## Labeo rohita ROHU_022966 (Mimecan) [A0A498MSQ5]

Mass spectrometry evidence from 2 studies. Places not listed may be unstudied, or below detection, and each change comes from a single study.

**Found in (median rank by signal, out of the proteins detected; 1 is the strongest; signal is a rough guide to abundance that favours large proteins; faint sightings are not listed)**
* kidney (Labeo rohita with Edwardsiella tarda) [rank 290 of 660 (1 study)]
* kidney [rank 320 of 820 (1 study)]
* intestine [rank 540 of 2000 (1 study)]